# MRPS18, Small ribosomal subunit protein uS11m, Saccharomyces cerevisiae [P42847]

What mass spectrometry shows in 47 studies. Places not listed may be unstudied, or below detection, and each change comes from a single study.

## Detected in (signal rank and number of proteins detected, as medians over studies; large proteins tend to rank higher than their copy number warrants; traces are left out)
• cultured cells  #1900 of 3800 (36 studies, middle half 1400 to 2100)

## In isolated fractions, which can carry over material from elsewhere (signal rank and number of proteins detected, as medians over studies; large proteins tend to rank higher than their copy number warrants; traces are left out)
• cultured cells, mitochondria  #350 of 2000 (6 studies, 220 to 670)
• cultured cells, 3,000 g pellet  #890 of 3900 (1 study)
• cultured cells, 1,000 g pellet  #1000 of 3900 (1 study)

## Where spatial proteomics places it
• mitochondrion  yeast cells

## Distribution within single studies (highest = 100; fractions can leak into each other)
• fractions of cultured cells: 3,000 g pellet 100, 1,000 g pellet 77, 6,000 g pellet 26

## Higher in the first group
• ethanol vs glucose as carbon source, wild type, in Saccharomyces cerevisiae cells: 2.1x (n=4)

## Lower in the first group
• tunicamycin (4 h) vs untreated, in rpn4 deletion cells, in wild-type Saccharomyces cerevisiae cells grown in SCD medium: 1.6x (n=4)
• nitrogen limitation (C/N 50) vs carbon limitation, in Saccharomyces cerevisiae chemostat cultures at dilution rate 0.2 per hour: 1.4x (n=2)
• 10 h vs 0 h in sporulation medium, in diploid SK1 budding yeast cells: 1.8x (n=3)
• 37 °C vs 23 °C in wild type, in mitochondria isolated from Saccharomyces cerevisiae YPH499 cells: 2x (n=4)

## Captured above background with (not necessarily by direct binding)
• HA-PUB1 WT pull-down vs background control pull-down, in anti-HA pull-downs from Saccharomyces cerevisiae cell lysates: 4.9x (n=5)
• Prp43-TAP pull-down vs untagged control pull-down, in TAP pull-downs from Saccharomyces cerevisiae BY4741 cells grown in YPD: quantified only in Prp43-TAP (n=4)
• FLAG-tagged Jlp2 pull-down vs HA-tagged Jlp2 control, in anti-FLAG pull-downs from Saccharomyces cerevisiae cells: 12x (n=4)
• Phb2-FLAG pull-down vs untagged wild-type control, LDS elution, in anti-FLAG pull-downs from lysed mitochondria of Saccharomyces cerevisiae: 3.7x (n=3)

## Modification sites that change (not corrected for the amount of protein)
• S211 phosphorylation (P42847): nitrogen starvation vs exponential growth, wild type, in Saccharomyces cerevisiae wild-type cells grown in synthetic dextrose complete medium: 1.9x lower (n=6)